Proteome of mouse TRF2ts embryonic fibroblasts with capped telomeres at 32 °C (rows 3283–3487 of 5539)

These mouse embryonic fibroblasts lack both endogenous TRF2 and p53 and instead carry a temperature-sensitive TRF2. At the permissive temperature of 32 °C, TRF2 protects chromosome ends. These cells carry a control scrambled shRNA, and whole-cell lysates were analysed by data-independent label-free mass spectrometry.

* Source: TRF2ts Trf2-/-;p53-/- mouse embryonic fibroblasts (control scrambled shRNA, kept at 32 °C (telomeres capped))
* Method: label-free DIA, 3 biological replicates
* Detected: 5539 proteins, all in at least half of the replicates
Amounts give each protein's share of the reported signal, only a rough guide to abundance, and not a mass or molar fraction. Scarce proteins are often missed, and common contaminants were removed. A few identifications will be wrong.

3283. Ranbp9 – Ran-binding protein 9 [P69566]: 19 ppm
3284. Bmp2k – BMP-2-inducible protein kinase [Q91Z96]: 19 ppm
3285. Wwp2 – NEDD4-like E3 ubiquitin-protein ligase WWP2 [Q9DBH0]: 19 ppm
3286. Bcap29 – B-cell receptor-associated protein 29 [Q61334]: 19 ppm
3287. Tmem59 – Transmembrane protein 59 [Q9QY73]: 19 ppm
3288. Smyd5 – Protein-lysine N-trimethyltransferase SMYD5 [Q3TYX3]: 19 ppm
3289. Ugcg – Ceramide glucosyltransferase [O88693]: 19 ppm
3290. Tcf12 – Transcription factor 12 [Q61286]: 19 ppm
3291. Tp53bp1 – TP53-binding protein 1 [P70399]: 19 ppm
3292. Col6a1 – Collagen alpha-1(VI) chain [Q04857]: 19 ppm
3293. Sap30 – Histone deacetylase complex subunit SAP30 [O88574]: 19 ppm
3294. Rbm15b – Putative RNA-binding protein 15B [Q6PHZ5]: 19 ppm
3295. App – Amyloid-beta precursor protein [P12023]: 19 ppm
3296. Hars2 – Histidine--tRNA ligase, mitochondrial [Q99KK9]: 19 ppm
3297. Sirt1 – NAD-dependent protein deacetylase sirtuin-1 [Q923E4]: 19 ppm
3298. Fsaf1 – 40S small subunit processome assembly factor 1 [Q8CIL4]: 19 ppm
3299. Rbfa – Putative ribosome-binding factor A, mitochondrial [Q6P3B9]: 19 ppm
3300. Tdrd3 – Tudor domain-containing protein 3 [Q91W18]: 18 ppm
3301. Ptpn2 – Tyrosine-protein phosphatase non-receptor type 2 [Q06180]: 18 ppm
3302. Ppp3r1 – Calcineurin subunit B type 1 [Q63810]: 18 ppm
3303. Rab33b – Ras-related protein Rab-33B [O35963]: 18 ppm
3304. Chmp1b2 – Charged multivesicular body protein 1B2 [Q9CQD4]: 18 ppm
3305. Tsr2 – Pre-rRNA-processing protein TSR2 homolog [Q8C8T8]: 18 ppm
3306. Eif2d – Eukaryotic translation initiation factor 2D [Q61211]: 18 ppm
3307. Kdm1a – Lysine-specific histone demethylase 1A [Q6ZQ88]: 18 ppm
3308. Tbc1d17 – TBC1 domain family member 17 [Q8BYH7]: 18 ppm
3309. Orc1 – Origin recognition complex subunit 1 [Q9Z1N2]: 18 ppm
3310. Cd109 – CD109 antigen [Q8R422]: 18 ppm
3311. Rrad – GTP-binding protein RAD [O88667]: 18 ppm
3312. Scamp2 – Secretory carrier-associated membrane protein 2 [Q9ERN0]: 18 ppm
3313. Frs2 – Fibroblast growth factor receptor substrate 2 [Q8C180]: 18 ppm
3314. Dnaaf10 – Dynein axonemal assembly factor 10 [Q8BGF3]: 18 ppm
3315. Cenpb – Major centromere autoantigen B [P27790]: 18 ppm
3316. Sgpp1 – Sphingosine-1-phosphate phosphatase 1 [Q9JI99]: 18 ppm
3317. Vps33a – Vacuolar protein sorting-associated protein 33A [Q9D2N9]: 18 ppm
3318. Knl1 – Outer kinetochore KNL1 complex subunit KNL1 [Q66JQ7]: 18 ppm
3319. Niban1 – Protein Niban 1 [Q3UW53]: 18 ppm
3320. Sugp1 – SURP and G-patch domain-containing protein 1 [Q8CH02]: 18 ppm
3321. Ptpn9 – Tyrosine-protein phosphatase non-receptor type 9 [O35239]: 18 ppm
3322. Ldhb – L-lactate dehydrogenase B chain [P16125]: 18 ppm
3323. Pip4p1 – Type 1 phosphatidylinositol 4,5-bisphosphate 4-phosphatase [Q3TWL2]: 18 ppm
3324. Rad51ap1 – RAD51-associated protein 1 [Q8C551]: 18 ppm
3325. Ppa2 – Inorganic pyrophosphatase 2, mitochondrial [Q91VM9]: 18 ppm
3326. Klf16 – Krueppel-like factor 16 [P58334]: 18 ppm
3327. Ascc1 – Activating signal cointegrator 1 complex subunit 1 [Q9D8Z1]: 18 ppm
3328. Mastl – Serine/threonine-protein kinase greatwall [Q8C0P0]: 18 ppm
3329. Prim2 – DNA primase large subunit [P33610]: 18 ppm
3330. Prr11 – Proline-rich protein 11 [Q8BHE0]: 18 ppm
3331. Col11a2 – Collagen alpha-2(XI) chain [Q64739]: 18 ppm
3332. Fam3c – Protein FAM3C [Q91VU0]: 18 ppm
3333. Nav3 – Neuron navigator 3 [Q80TN7]: 18 ppm
3334. Jam3 – Junctional adhesion molecule C [Q9D8B7]: 18 ppm
3335. Ctr9 – RNA polymerase-associated protein CTR9 homolog [Q62018]: 18 ppm
3336. Lnpep – Leucyl-cystinyl aminopeptidase [Q8C129]: 18 ppm
3337. Tmem245 – Transmembrane protein 245 [B1AZA5]: 18 ppm
3338. Emc1 – ER membrane protein complex subunit 1 [Q8C7X2]: 18 ppm
3339. Znf280c – Zinc finger protein 280C [Q6P3Y5]: 18 ppm
3340. Dgcr8 – Microprocessor complex subunit DGCR8 [Q9EQM6]: 18 ppm
3341. Ppp3ca – Protein phosphatase 3 catalytic subunit alpha [P63328]: 18 ppm
3342. Timm23 – Mitochondrial import inner membrane translocase subunit Tim23 [Q9WTQ8]: 18 ppm
3343. Arl15 – ADP-ribosylation factor-like protein 15 [Q8BGR6]: 18 ppm
3344. Uhrf2 – E3 ubiquitin-protein ligase UHRF2 [Q7TMI3]: 18 ppm
3345. Ark2n – Protein ARK2N [Q8BH50]: 18 ppm
3346. Tsen34 – tRNA-splicing endonuclease subunit Sen34 [Q8BMZ5]: 18 ppm
3347. Ska3 – SKA complex subunit 3 [Q8C263]: 18 ppm
3348. Rhot1 – Mitochondrial Rho GTPase 1 [Q8BG51]: 18 ppm
3349. Polr1h – DNA-directed RNA polymerase I subunit RPA12 [Q791N7]: 18 ppm
3350. Mettl13 – eEF1A lysine and N-terminal methyltransferase [Q91YR5]: 18 ppm
3351. Nbn – Nibrin [Q9R207]: 18 ppm
3352. Col5a2 – Collagen alpha-2(V) chain [Q3U962]: 18 ppm
3353. Cdc42ep1 – Cdc42 effector protein 1 [Q91W92]: 18 ppm
3354. Glrx2 – Glutaredoxin-2, mitochondrial [Q923X4]: 18 ppm
3355. Glmn – Glomulin [Q8BZM1]: 18 ppm
3356. Nsmce3 – Non-structural maintenance of chromosomes element 3 homolog [Q9CPR8]: 18 ppm
3357. Mov10 – Putative helicase MOV-10 [P23249]: 18 ppm
3358. Cacna1a – Voltage-dependent P/Q-type calcium channel subunit alpha-1A [P97445]: 18 ppm
3359. Ptp4a1 – Protein tyrosine phosphatase type IVA 1 [Q63739]: 18 ppm
3360. Actr5 – Actin-related protein 5 [Q80US4]: 18 ppm
3361. Zswim8 – Zinc finger SWIM domain-containing protein 8 [Q3UHH1]: 18 ppm
3362. Mmab – Corrinoid adenosyltransferase MMAB [Q9D273]: 18 ppm
3363. Rab4b – Ras-related protein Rab-4B [Q91ZR1]: 18 ppm
3364. Bub1b – Mitotic checkpoint serine/threonine-protein kinase BUB1 beta [Q9Z1S0]: 18 ppm
3365. Sympk – Symplekin [Q80X82]: 18 ppm
3366. Inppl1 – Phosphatidylinositol 3,4,5-trisphosphate 5-phosphatase 2 [Q6P549]: 18 ppm
3367. Haus8 – HAUS augmin-like complex subunit 8 [Q99L00]: 18 ppm
3368. Yars2 – Tyrosine--tRNA ligase, mitochondrial [Q8BYL4]: 18 ppm
3369. Nid1 – Nidogen-1 [P10493]: 18 ppm
3370. Cdk13 – Cyclin-dependent kinase 13 [Q69ZA1]: 18 ppm
3371. Kdm3b – Lysine-specific demethylase 3B [Q6ZPY7]: 18 ppm
3372. Ints7 – Integrator complex subunit 7 [Q7TQK1]: 18 ppm
3373. Znf512 – Zinc finger protein 512 [Q69Z99]: 18 ppm
3374. Scarb2 – Lysosome membrane protein 2 [O35114]: 18 ppm
3375. Cic – Protein capicua homolog [Q924A2]: 18 ppm
3376. Herc2 – E3 ubiquitin-protein ligase HERC2 [Q4U2R1]: 18 ppm
3377. Nacc1 – Nucleus accumbens-associated protein 1 [Q7TSZ8]: 18 ppm
3378. Itch – E3 ubiquitin-protein ligase Itchy [Q8C863]: 18 ppm
3379. Pip4k2b – Phosphatidylinositol 5-phosphate 4-kinase type-2 beta [Q80XI4]: 18 ppm
3380. Mief1 – Mitochondrial dynamics protein MID51 [Q8BGV8]: 17 ppm
3381. Ptgs1 – Prostaglandin G/H synthase 1 [P22437]: 17 ppm
3382. Ndufb3 – NADH dehydrogenase [ubiquinone] 1 beta subcomplex subunit 3 [Q9CQZ6]: 17 ppm
3383. Ate1 – Arginyl-tRNA--protein transferase 1 [Q9Z2A5]: 17 ppm
3384. Numb – Protein numb homolog [Q9QZS3]: 17 ppm
3385. Hs1bp3 – HCLS1-binding protein 3 [Q3TC93]: 17 ppm
3386. Flot2 – Flotillin-2 [Q60634]: 17 ppm
3387. Eif4enif1 – Eukaryotic translation initiation factor 4E transporter [Q9EST3]: 17 ppm
3388. Vps11 – Vacuolar protein sorting-associated protein 11 homolog [Q91W86]: 17 ppm
3389. Anks1a – Ankyrin repeat and SAM domain-containing protein 1A [P59672]: 17 ppm
3390. Dph5 – Diphthine methyl ester synthase [Q9CWQ0]: 17 ppm
3391. Yy1 – Transcriptional repressor protein YY1 [Q00899]: 17 ppm
3392. Ccdc102a – Coiled-coil domain-containing protein 102A [Q3TMW1]: 17 ppm
3393. Med18 – Mediator of RNA polymerase II transcription subunit 18 [Q9CZ82]: 17 ppm
3394. Nkap – NF-kappa-B-activating protein [Q9D0F4]: 17 ppm
3395. Terf2ip – Telomeric repeat-binding factor 2-interacting protein 1 [Q91VL8]: 17 ppm
3396. Armc6 – Armadillo repeat-containing protein 6 [Q8BNU0]: 17 ppm
3397. Ddx28 – Probable ATP-dependent RNA helicase DDX28 [Q9CWT6]: 17 ppm
3398. Ints1 – Integrator complex subunit 1 [Q6P4S8]: 17 ppm
3399. Nfx1 – Transcriptional repressor NF-X1 [B1AY10]: 17 ppm
3400. Ube2g2 – Ubiquitin-conjugating enzyme E2 G2 [P60605]: 17 ppm
3401. Sun1 – SUN domain-containing protein 1 [Q9D666]: 17 ppm
3402. Arhgef18 – Rho guanine nucleotide exchange factor 18 [Q6P9R4]: 17 ppm
3403. Suz12 – Polycomb protein Suz12 [Q80U70]: 17 ppm
3404. Mrpl19 – Large ribosomal subunit protein bL19m [Q9D338]: 17 ppm
3405. Spast – Spastin [Q9QYY8]: 17 ppm
3406. Mrps25 – Small ribosomal subunit protein mS25 [Q9D125]: 17 ppm
3407. Acsl3 – Fatty acid CoA ligase Acsl3 [Q9CZW4]: 17 ppm
3408. Arhgap10 – Rho GTPase-activating protein 10 [Q6Y5D8]: 17 ppm
3409. Khdrbs3 – KH domain-containing, RNA-binding, signal transduction-associated protein 3 [Q9R226]: 17 ppm
3410. Map1a – Microtubule-associated protein 1A [Q9QYR6]: 17 ppm
3411. Taf10 – Transcription initiation factor TFIID subunit 10 [Q8K0H5]: 17 ppm
3412. Sephs1 – Selenide, water dikinase 1 [Q8BH69]: 17 ppm
3413. Acp2 – Lysosomal acid phosphatase [P24638]: 17 ppm
3414. Gmppb – Mannose-1-phosphate guanylyltransferase catalytic subunit beta [Q8BTZ7]: 17 ppm
3415. Riok3 – Serine/threonine-protein kinase RIO3 [Q9DBU3]: 17 ppm
3416. Pex11b – Peroxisomal membrane protein 11B [Q9Z210]: 17 ppm
3417. Ranbp10 – Ran-binding protein 10 [Q6VN19]: 17 ppm
3418. Gsk3a – Glycogen synthase kinase-3 alpha [Q2NL51]: 17 ppm
3419. Hivep1 – Zinc finger protein 40 [Q03172]: 17 ppm
3420. Espl1 – Separin [P60330]: 17 ppm
3421. Cep43 – Centrosomal protein 43 [Q66JX5]: 17 ppm
3422. Eps8l2 – Epidermal growth factor receptor kinase substrate 8-like protein 2 [Q99K30]: 17 ppm
3423. Dlgap4 – Disks large-associated protein 4 [B1AZP2]: 17 ppm
3424. Steep1 – STING ER exit protein [Q8VDP2]: 17 ppm
3425. Ints5 – Integrator complex subunit 5 [Q8CHT3]: 17 ppm
3426. Agpat4 – 1-acyl-sn-glycerol-3-phosphate acyltransferase delta [Q8K4X7]: 17 ppm
3427. Prkar2b – cAMP-dependent protein kinase type II-beta regulatory subunit [P31324]: 17 ppm
3428. Lrch2 – Leucine-rich repeat and calponin homology domain-containing protein 2 [Q3UMG5]: 17 ppm
3429. Klf5 – Krueppel-like factor 5 [Q9Z0Z7]: 17 ppm
3430. Polr3e – DNA-directed RNA polymerase III subunit RPC5 [Q9CZT4]: 17 ppm
3431. Ajuba – LIM domain-containing protein ajuba [Q91XC0]: 17 ppm
3432. Cdr2l – Cerebellar degeneration-related protein 2-like [A2A6T1]: 17 ppm
3433. Pdpk1 – 3-phosphoinositide-dependent protein kinase 1 [Q9Z2A0]: 17 ppm
3434. Ak5 – Adenylate kinase isoenzyme 5 [Q920P5]: 17 ppm
3435. Pex3 – Peroxisomal biogenesis factor 3 [Q9QXY9]: 17 ppm
3436. Ccnh – Cyclin-H [Q61458]: 17 ppm
3437. Ndufa10 – NADH dehydrogenase [ubiquinone] 1 alpha subcomplex subunit 10, mitochondrial [Q99LC3]: 17 ppm
3438. Clk1 – Dual specificity protein kinase CLK1 [P22518]: 17 ppm
3439. Rab11fip1 – Rab11 family-interacting protein 1 [Q9D620]: 17 ppm
3440. Adss1/Adss2 – Adenylosuccinate synthetase isozyme 1 [P28650]: 17 ppm
3441. Gosr1 – Golgi SNAP receptor complex member 1 [O88630]: 17 ppm
3442. Znf771 – Zinc finger protein 771 [Q8BJ90]: 17 ppm
3443. Mex3c/Mex3d/Mex3b – RNA-binding E3 ubiquitin-protein ligase MEX3C [Q05A36]: 17 ppm
3444. Col3a1 – Collagen alpha-1(III) chain [P08121]: 17 ppm
3445. Golim4 – Golgi integral membrane protein 4 [Q8BXA1]: 17 ppm
3446. Armc10 – Armadillo repeat-containing protein 10 [Q9D0L7]: 17 ppm
3447. Phf10 – PHD finger protein 10 [Q9D8M7]: 17 ppm
3448. H60b – Histocompatibility antigen 60b [B1B212]: 17 ppm
3449. Taok1 – Serine/threonine-protein kinase TAO1 [Q5F2E8]: 17 ppm
3450. Efemp1 – EGF-containing fibulin-like extracellular matrix protein 1 [Q8BPB5]: 17 ppm
3451. Vps16 – Vacuolar protein sorting-associated protein 16 homolog [Q920Q4]: 17 ppm
3452. Ahsa2 – Activator of 90 kDa heat shock protein ATPase homolog 2 [Q8N9S3]: 17 ppm
3453. Wdr62 – WD repeat-containing protein 62 [Q3U3T8]: 17 ppm
3454. Avpi1 – Arginine vasopressin-induced protein 1 [Q9D7H4]: 17 ppm
3455. Gemin8 – Gem-associated protein 8 [Q8BHE1]: 17 ppm
3456. Akap8l – A-kinase anchor protein 8-like [Q9R0L7]: 17 ppm
3457. Asf1b – Histone chaperone ASF1B [Q9DAP7]: 17 ppm
3458. Spc24 – Kinetochore protein Spc24 [Q9D083]: 17 ppm
3459. Agfg2 – Arf-GAP domain and FG repeat-containing protein 2 [Q80WC7]: 17 ppm
3460. Nde1 – Nuclear distribution protein nudE homolog 1 [Q9CZA6]: 17 ppm
3461. Tpp1 – Tripeptidyl-peptidase 1 [O89023]: 16 ppm
3462. Sash1 – SAM and SH3 domain-containing protein 1 [P59808]: 16 ppm
3463. Smarcd1 – SWI/SNF-related matrix-associated actin-dependent regulator of chromatin subfamily D member 1 [Q61466]: 16 ppm
3464. Tle3 – Transducin-like enhancer protein 3 [Q08122]: 16 ppm
3465. Timeless – Protein timeless homolog [Q9R1X4]: 16 ppm
3466. Fpgs – Folylpolyglutamate synthase, mitochondrial [P48760]: 16 ppm
3467. Rbmx – RNA-binding motif protein, X chromosome [Q9WV02]: 16 ppm
3468. Pphln1 – Periphilin-1 [Q8K2H1]: 16 ppm
3469. Aplp2 – Amyloid beta precursor like protein 2 [Q06335]: 16 ppm
3470. Sbf1 – Myotubularin-related protein 5 [Q6ZPE2]: 16 ppm
3471. Gtf2e2 – General transcription factor IIE subunit 2 [Q9D902]: 16 ppm
3472. Sumo3 – Small ubiquitin-related modifier 3 [Q9Z172]: 16 ppm
3473. Atf6b – Cyclic AMP-dependent transcription factor ATF-6 beta [O35451]: 16 ppm
3474. Ncdn – Neurochondrin [Q9Z0E0]: 16 ppm
3475. Trim59 – Tripartite motif-containing protein 59 [Q922Y2]: 16 ppm
3476. Brd7 – Bromodomain-containing protein 7 [O88665]: 16 ppm
3477. Coa6 – Cytochrome c oxidase assembly factor 6 homolog [Q8BGD8]: 16 ppm
3478. Clip2 – CAP-Gly domain-containing linker protein 2 [Q9Z0H8]: 16 ppm
3479. Commd3 – COMM domain-containing protein 3 [Q63829]: 16 ppm
3480. Tmx2 – Thioredoxin-related transmembrane protein 2 [Q9D710]: 16 ppm
3481. Exoc4 – Exocyst complex component 4 [O35382]: 16 ppm
3482. Dnajc11 – DnaJ homolog subfamily C member 11 [Q5U458]: 16 ppm
3483. Ammecr1 – Nuclear protein AMMECR1 [Q9JHT5]: 16 ppm
3484. Rabggta – Geranylgeranyl transferase type-2 subunit alpha [Q9JHK4]: 16 ppm
3485. Dock11 – Dedicator of cytokinesis protein 11 [A2AF47]: 16 ppm
3486. Crtc3 – CREB-regulated transcription coactivator 3 [Q91X84]: 16 ppm
3487. Csnk1g3 – Casein kinase I isoform gamma-3 [Q8C4X2]: 16 ppm